RCCR1, Red chlorophyll catabolite reductase 1, chloroplastic, Oryza sativa [Q338P6]

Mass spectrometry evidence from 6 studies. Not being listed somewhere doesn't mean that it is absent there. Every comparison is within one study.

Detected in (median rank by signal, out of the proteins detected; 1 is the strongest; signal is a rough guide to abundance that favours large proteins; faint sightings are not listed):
- leaf (Oryza sativa with Magnaporthe oryzae)  no. 440 of 2300 (1 study)
- leaf  no. 1900 of 6800 (6 studies, 510 to 5100)
- seed  no. 1900 of 6000 (1 study)

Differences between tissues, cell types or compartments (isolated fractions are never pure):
- seed vs leaf [Oryza sativa]: 1.9× higher (n=3)